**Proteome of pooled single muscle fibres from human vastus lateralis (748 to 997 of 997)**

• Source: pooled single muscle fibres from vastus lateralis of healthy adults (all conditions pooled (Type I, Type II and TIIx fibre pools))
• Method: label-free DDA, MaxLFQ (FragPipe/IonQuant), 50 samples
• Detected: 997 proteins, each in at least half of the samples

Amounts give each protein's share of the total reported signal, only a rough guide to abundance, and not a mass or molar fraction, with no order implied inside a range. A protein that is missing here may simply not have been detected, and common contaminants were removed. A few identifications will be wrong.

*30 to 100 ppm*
• Damage-control phosphatase ARMT1 (ARMT1) [Q9H993]
• Outer mitochondrial transmembrane helix translocase (ATAD1) [Q8NBU5]
• Barrier-to-autointegration factor (BANF1) [O75531]
• Calcium/calmodulin-dependent protein kinase type II subunit beta (CAMK2B) [Q13554]
• T-complex protein 1 subunit eta (CCT7) [Q99832]
• Catechol O-methyltransferase (COMT) [P21964]
• ATP-dependent RNA helicase DDX3X (DDX3X) [O00571]
• Dehydrogenase/reductase SDR family member 7 (DHRS7) [Q9Y394]
• DnaJ homolog subfamily A member 4 (DNAJA4) [Q8WW22]
• Dihydropyrimidinase-related protein 2 (DPYSL2) [Q16555]
• Glutaryl-CoA dehydrogenase, mitochondrial (GCDH) [Q92947]
• ATPase GET3 (GET3) [O43681]
• Glucosamine-6-phosphate deaminase 1 (GNPDA1) [P46926]
• Endoplasmin (HSP90B1) [P14625]
• Heat shock protein beta-8 (HSPB8) [Q9UJY1]
• Junctophilin-1 (JPH1) [Q9HDC5]
• Probable D-lactate dehydrogenase, mitochondrial (LDHD) [Q86WU2]
• Acyl-protein thioesterase 1 (LYPLA1) [O75608]
• Dual specificity mitogen-activated protein kinase kinase 1 (MAP2K1) [Q02750]
• Dual specificity mitogen-activated protein kinase kinase 6 (MAP2K6) [P52564]
• Mitogen-activated protein kinase kinase kinase 20 (MAP3K20) [Q9NYL2]
• Mitogen-activated protein kinase 12 (MAPK12) [P53778]
• Matrin-3 (MATR3) [P43243]
• NADP-dependent malic enzyme (ME1) [P48163]
• NSFL1 cofactor p47 (NSFL1C) [Q9UNZ2]
• Mimecan (OGN) [P20774]
• Alpha-1-acid glycoprotein 1 (ORM1) [P02763]
• Platelet-activating factor acetylhydrolase IB subunit beta (PAFAH1B1) [P43034]
• Pyridoxine-5'-phosphate oxidase (PNPO) [Q9NVS9]
• Inorganic pyrophosphatase 2, mitochondrial (PPA2) [Q9H2U2]
• Serine/threonine-protein phosphatase 2B catalytic subunit beta isoform (PPP3CB) [P16298]
• Proline-rich protein 33 (PRR33) [A8MZF0]
• 26S proteasome regulatory subunit 6B (PSMC4) [P43686]
• 26S proteasome non-ATPase regulatory subunit 1 (PSMD1) [Q99460]
• Ras-related protein Rab-11A (RAB11A) [P62491]
• Ras-related protein Rab-7a (RAB7A) [P51149]
• E3 ubiquitin-protein ligase RNF123 (RNF123) [Q5XPI4]
• Large ribosomal subunit protein uL1 (RPL10A) [P62906]
• Large ribosomal subunit protein eL27 (RPL27) [P61353]
• Small ribosomal subunit protein uS19 (RPS15) [P62841]
• RNA transcription, translation and transport factor protein (RTRAF) [Q9Y224]
• NAD-dependent protein deacylase sirtuin-5, mitochondrial (SIRT5) [Q9NXA8]
• Monocarboxylate transporter 4 (SLC16A3) [O15427]
• Trimethyllysine dioxygenase, mitochondrial (TMLHE) [Q9NVH6]
• Elongation factor Ts, mitochondrial (TSFM) [P43897]
• General vesicular transport factor p115 (USO1) [O60763]
• Ubiquitin carboxyl-terminal hydrolase 14 (USP14) [P54578]
• Prefoldin subunit 3 (VBP1) [P61758]
• 14-3-3 protein beta/alpha (YWHAB) [P31946]

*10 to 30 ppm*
• Alpha-2-macroglobulin (A2M) [P01023]
• sn-1-specific diacylglycerol lipase ABHD11 (ABHD11) [Q8NFV4]
• Isobutyryl-CoA dehydrogenase, mitochondrial (ACAD8) [Q9UKU7]
• Fatty acid CoA ligase Acsl3 (ACSL3) [O95573]
• All-trans-retinol dehydrogenase [NAD(+)] ADH1B (ADH1B) [P00325]
• Adiponectin (ADIPOQ) [Q15848]
• Aminoacyl tRNA synthase complex-interacting multifunctional protein 1 (AIMP1) [Q12904]
• Aminoacyl tRNA synthase complex-interacting multifunctional protein 2 (AIMP2) [Q13155]
• Methylmalonate-semialdehyde/malonate-semialdehyde dehydrogenase [acylating], mitochondrial (ALDH6A1) [Q02252]
• Alpha-aminoadipic semialdehyde dehydrogenase (ALDH7A1) [P49419]
• Alpha-protein kinase 3 (ALPK3) [Q96L96]
• Annexin A1 (ANXA1) [P04083]
• Amine oxidase [copper-containing] 3 (AOC3) [Q16853]
• Arginase-1 (ARG1) [P05089]
• Aspartoacylase (ASPA) [P45381]
• Argininosuccinate synthase (ASS1) [P00966]
• Bifunctional purine biosynthesis protein ATIC (ATIC) [P31939]
• ATP synthase mitochondrial F1 complex assembly factor 1 (ATPAF1) [Q5TC12]
• ATP synthase mitochondrial F1 complex assembly factor 2 (ATPAF2) [Q8N5M1]
• Beta-2-microglobulin (B2M) [P61769]
• Mitochondrial chaperone BCS1 (BCS1L) [Q9Y276]
• D-beta-hydroxybutyrate dehydrogenase, mitochondrial (BDH1) [Q02338]
• Bleomycin hydrolase (BLMH) [Q13867]
• Transcription factor BTF3 (BTF3) [P20290]
• eIF5-mimic protein 1 (BZW2) [Q9Y6E2]
• Calpastatin (CAST) [P20810]
• Caveolae-associated protein 4 (CAVIN4) [Q5BKX8]
• 3-oxoacyl-[acyl-carrier-protein] reductase (CBR4) [Q8N4T8]
• Cocaine esterase (CES2) [O00748]
• UMP-CMP kinase (CMPK1) [P30085]
• Collagen alpha-1(XVIII) chain (COL18A1) [P39060]
• Collagen alpha-2(I) chain (COL1A2) [P08123]
• COP9 signalosome complex subunit 3 (COPS3) [Q9UNS2]
• COP9 signalosome complex subunit 4 (COPS4) [Q9BT78]
• COP9 signalosome complex subunit 7a (COPS7A) [Q9UBW8]
• Crk-like protein (CRKL) [P46109]
• Exportin-2 (CSE1L) [P55060]
• C-terminal-binding protein 1 (CTBP1) [Q13363]
• Cullin-4A (CUL4A) [Q13619]
• Lipoamide acyltransferase component of branched-chain alpha-keto acid dehydrogenase complex, mitochondrial (DBT) [P11182]
• Dynactin subunit 1 (DCTN1) [Q14203]
• Dynactin subunit 2 (DCTN2) [Q13561]
• Spliceosome RNA helicase DDX39B (DDX39B) [Q13838]
• Dehydrogenase/reductase SDR family member 7B (DHRS7B) [Q6IAN0]
• 2-oxoadipate dehydrogenase complex component E1 (DHTKD1) [Q96HY7]
• ATP synthase subunit s, mitochondrial (DMAC2L) [Q99766]
• DnaJ homolog subfamily A member 2 (DNAJA2) [O60884]
• DnaJ homolog subfamily A member 3, mitochondrial (DNAJA3) [Q96EY1]
• DnaJ homolog subfamily C member 11 (DNAJC11) [Q9NVH1]
• Aspartyl aminopeptidase (DNPEP) [Q9ULA0]
• Dipeptidyl peptidase 3 (DPP3) [Q9NY33]
• Dystrobrevin alpha (DTNA) [Q9Y4J8]
• Dynein light chain 2, cytoplasmic (DYNLL2) [Q96FJ2]
• Proteasome adapter and scaffold protein ECM29 (ECPAS) [Q5VYK3]
• EH domain-containing protein 1 (EHD1) [Q9H4M9]
• Eukaryotic translation initiation factor 3 subunit A (EIF3A) [Q14152]
• Eukaryotic translation initiation factor 3 subunit B (EIF3B) [P55884]
• Eukaryotic translation initiation factor 3 subunit C-like protein (EIF3CL) [B5ME19]
• Eukaryotic translation initiation factor 3 subunit E (EIF3E) [P60228]
• Eukaryotic translation initiation factor 3 subunit H (EIF3H) [O15372]
• Eukaryotic translation initiation factor 3 subunit K (EIF3K) [Q9UBQ5]
• Eukaryotic translation initiation factor 3 subunit L (EIF3L) [Q9Y262]
• Eukaryotic translation initiation factor 3 subunit M (EIF3M) [Q7L2H7]
• ER membrane protein complex subunit 1 (EMC1) [Q8N766]
• Emerin (EMD) [P50402]
• Mammalian ependymin-related protein 1 (EPDR1) [Q9UM22]
• Fatty acid-binding protein 5 (FABP5) [Q01469]
• Oxaloacetate tautomerase FAHD2A, mitochondrial (FAHD2A) [Q96GK7]
• Phenylalanine--tRNA ligase beta subunit (FARSB) [Q9NSD9]
• Fermitin family homolog 2 (FERMT2) [Q96AC1]
• Filamin-A (FLNA) [P21333]
• Fibronectin type III and SPRY domain-containing protein 2 (FSD2) [A1L4K1]
• Ferritin light chain (FTL) [P02792]
• Vitamin D-binding protein (GC) [P02774]
• Glyoxalase domain-containing protein 4 (GLOD4) [Q9HC38]
• Guanine nucleotide-binding protein G(I)/G(S)/G(T) subunit beta-1 (GNB1) [P62873]
• Glutathione peroxidase 1 (GPX1) [P07203]
• Haloacid dehalogenase-like hydrolase domain-containing protein 2 (HDHD2) [Q9H0R4]
• Adenosine 5'-monophosphoramidase HINT3 (HINT3) [Q9NQE9]
• Heterogeneous nuclear ribonucleoprotein H (HNRNPH1) [P31943]
• Heterogeneous nuclear ribonucleoprotein L (HNRNPL) [P14866]
• Very-long-chain 3-oxoacyl-CoA reductase (HSD17B12) [Q53GQ0]
• Peroxisomal multifunctional enzyme type 2 (HSD17B4) [P51659]
• Heat shock 70 kDa protein 4 (HSPA4) [P34932]
• Isopentenyl-diphosphate Delta-isomerase 1 (IDI1) [Q13907]
• Immunoglobulin-like and fibronectin type III domain-containing protein 1 (IGFN1) [Q86VF2]
• Scaffold protein ILK (ILK) [Q13418]
• Inositol monophosphatase 2 (IMPA2) [O14732]
• Inosine-5'-monophosphate dehydrogenase 2 (IMPDH2) [P12268]
• Importin-7 (IPO7) [O95373]
• Isochorismatase domain-containing protein 1 (ISOC1) [Q96CN7]
• Integrin beta-1 (ITGB1) [P05556]
• Mitochondrial proton/calcium exchanger protein (LETM1) [O95202]
• Lamin-B2 (LMNB2) [Q03252]
• Dual specificity mitogen-activated protein kinase kinase 2 (MAP2K2) [P36507]
• Mitochondrial antiviral-signaling protein (MAVS) [Q7Z434]
• Methylcrotonoyl-CoA carboxylase beta chain, mitochondrial (MCCC2) [Q9HCC0]
• Methylmalonyl-CoA epimerase, mitochondrial (MCEE) [Q96PE7]
• 3-mercaptopyruvate sulfurtransferase (MPST) [P25325]
• Large ribosomal subunit protein uL4m (MRPL4) [Q9BYD3]
• Small ribosomal subunit protein mS22 (MRPS22) [P82650]
• Myosin-14 (MYH14) [Q7Z406]
• Nucleosome assembly protein 1-like 1 (NAP1L1) [P55209]
• ATP-dependent (S)-NAD(P)H-hydrate dehydratase (NAXD) [Q8IW45]
• Ubiquitin-like protein NEDD8 (NEDD8) [Q15843]
• Nexilin (NEXN) [Q0ZGT2]
• Protein Niban 1 (NIBAN1) [Q9BZQ8]
• Protein NipSnap homolog 3A (NIPSNAP3A) [Q9UFN0]
• Omega-amidase NIT2 (NIT2) [Q9NQR4]
• NLR family member X1 (NLRX1) [Q86UT6]
• Nucleoside diphosphate kinase A (NME1) [P15531]
• Ribosyldihydronicotinamide dehydrogenase [quinone] (NQO2) [P16083]
• Vesicle-fusing ATPase (NSF) [P46459]
• N-terminal Xaa-Pro-Lys N-methyltransferase 1 (NTMT1) [Q9BV86]
• Serine/threonine-protein kinase OSR1 (OXSR1) [O95747]
• Proliferation-associated protein 2G4 (PA2G4) [Q9UQ80]
• 4'-phosphopantetheine phosphatase (PANK4) [Q9NVE7]
• Poly [ADP-ribose] polymerase 1 (PARP1) [P09874]
• Beta-parvin (PARVB) [Q9HBI1]
• Propionyl-CoA carboxylase beta chain, mitochondrial (PCCB) [P05166]
• Programmed cell death 6-interacting protein (PDCD6IP) [Q8WUM4]
• [Pyruvate dehydrogenase (acetyl-transferring)] kinase isozyme 2, mitochondrial (PDK2) [Q15119]
• [Pyruvate dehydrogenase [acetyl-transferring]]-phosphatase 1, mitochondrial (PDP1) [Q9P0J1]
• Profilin-2 (PFN2) [P35080]
• 6-phosphogluconate dehydrogenase, decarboxylating (PGD) [P52209]
• Membrane-associated progesterone receptor component 2 (PGRMC2) [O15173]
• Mitochondrial-processing peptidase subunit alpha (PMPCA) [Q10713]
• Inorganic pyrophosphatase (PPA1) [Q15181]
• Peptidyl-prolyl cis-trans isomerase B (PPIB) [P23284]
• Prolargin (PRELP) [P51888]
• Protein arginine N-methyltransferase 5 (PRMT5) [O14744]
• 26S proteasome regulatory subunit 7 (PSMC2) [P35998]
• 26S proteasome non-ATPase regulatory subunit 8 (PSMD8) [P48556]
• Proteasome activator complex subunit 1 (PSME1) [Q06323]
• Pseudouridine-5'-phosphatase (PUDP) [Q08623]
• Glutamine--tRNA ligase (QARS1) [P47897]
• Ras-related protein Rab-14 (RAB14) [P61106]
• Ras-related protein Rap-1A (RAP1A) [P62834]
• RNA-binding protein 3 (RBM3) [P98179]
• Regulator of microtubule dynamics protein 1 (RMDN1) [Q96DB5]
• Small ribosomal subunit protein uS17 (RPS11) [P62280]
• Small ribosomal subunit protein eS12 (RPS12) [P25398]
• Small ribosomal subunit protein eS21 (RPS21) [P63220]
• Small ribosomal subunit protein eS1 (RPS3A) [P61247]
• Reticulon-3 (RTN3) [O95197]
• Lysosome membrane protein 2 (SCARB2) [Q14108]
• Protein SCO1 homolog, mitochondrial (SCO1) [O75880]
• Epimerase family protein SDR39U1 (SDR39U1) [Q9NRG7]
• SERPINE1 mRNA-binding protein 1 (SERBP1) [Q8NC51]
• Splicing factor, proline- and glutamine-rich (SFPQ) [P23246]
• Delta-sarcoglycan (SGCD) [Q92629]
• Long-chain fatty acid transport protein 1 (SLC27A1) [Q6PCB7]
• Smoothelin-like protein 2 (SMTNL2) [Q2TAL5]
• Mitochondrial inner membrane m-AAA protease component paraplegin (SPG7) [Q9UQ90]
• Sepiapterin reductase (SPR) [P35270]
• SPRY domain-containing protein 4 (SPRYD4) [Q8WW59]
• Single-stranded DNA-binding protein, mitochondrial (SSBP1) [Q04837]
• SH3 and cysteine-rich domain-containing protein 3 (STAC3) [Q96MF2]
• Serine-threonine kinase receptor-associated protein (STRAP) [Q9Y3F4]
• Sulfite oxidase, mitochondrial (SUOX) [P51687]
• Supervillin (SVIL) [O95425]
• Heterogeneous nuclear ribonucleoprotein Q (SYNCRIP) [O60506]
• Transaldolase (TALDO1) [P37837]
• T-complex protein 1 subunit alpha (TCP1) [P17987]
• Transforming growth factor-beta-induced protein ig-h3 (TGFBI) [Q15582]
• Protein-glutamine gamma-glutamyltransferase 2 (TGM2) [P21980]
• Peroxynitrite isomerase THAP4 (THAP4) [Q8WY91]
• Tubulointerstitial nephritis antigen-like (TINAGL1) [Q9GZM7]
• Transmembrane emp24 domain-containing protein 2 (TMED2) [Q15363]
• Transmembrane protein 70, mitochondrial (TMEM70) [Q9BUB7]
• Tensin-1 (TNS1) [Q9HBL0]
• Tropomyosin alpha-4 chain (TPM4) [P67936]
• Tripeptidyl-peptidase 1 (TPP1) [O14773]
• Beta-taxilin (TXLNB) [Q8N3L3]
• Thioredoxin-like protein 1 (TXNL1) [O43396]
• Ubiquitin-conjugating enzyme E2 variant 1 (UBE2V1) [Q13404]
• UBX domain-containing protein 1 (UBXN1) [Q04323]
• Ubiquitin carboxyl-terminal hydrolase isozyme L3 (UCHL3) [P15374]
• Ubiquinol-cytochrome c reductase complex assembly factor 1 (UQCC1) [Q9NVA1]
• Vacuolar protein-sorting-associated protein 25 (VPS25) [Q9BRG1]
• Xin actin-binding repeat-containing protein 2 (XIRP2) [A4UGR9]
• X-ray repair cross-complementing protein 5 (XRCC5) [P13010]
• X-ray repair cross-complementing protein 6 (XRCC6) [P12956]
• 14-3-3 protein zeta/delta (YWHAZ) [P63104]

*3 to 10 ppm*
• Carbonic anhydrase 4 (CA4) [P22748]
• Cullin-associated NEDD8-dissociated protein 1 (CAND1) [Q86VP6]
• Cullin-1 (CUL1) [Q13616]
• Cullin-3 (CUL3) [Q13618]
• GMP reductase 1 (GMPR) [P36959]
• Lysosome-associated membrane glycoprotein 2 (LAMP2) [P13473]
• Leucine-rich repeat-containing protein 39 (LRRC39) [Q96DD0]
• Large ribosomal subunit protein mL38 (MRPL38) [Q96DV4]
• Small ribosomal subunit protein mS34 (MRPS34) [P82930]
• Moesin (MSN) [P26038]
• Unconventional myosin-Ic (MYO1C) [O00159]
• Sec1 family domain-containing protein 1 (SCFD1) [Q8WVM8]
• Very-long-chain enoyl-CoA reductase (TECR) [Q9NZ01]
• Mitochondrial import receptor subunit TOM70 (TOMM70) [O94826]
• Tripeptidyl-peptidase 2 (TPP2) [P29144]
• UDP-glucose:glycoprotein glucosyltransferase 1 (UGGT1) [Q9NYU2]
• Exportin-1 (XPO1) [O14980]